Felis catus Cytoskeleton associated protein 4 (CKAP4)

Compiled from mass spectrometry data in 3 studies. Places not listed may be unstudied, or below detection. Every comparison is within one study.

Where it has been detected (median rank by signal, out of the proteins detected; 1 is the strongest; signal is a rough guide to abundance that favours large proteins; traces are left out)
- renal medulla; rank 310 of 2400 (1 study)
- renal cortex; rank 360 of 2600 (1 study)
- oocytes; rank 760 of 3200 (1 study)
- connective tissue; rank 910 of 1800 (1 study)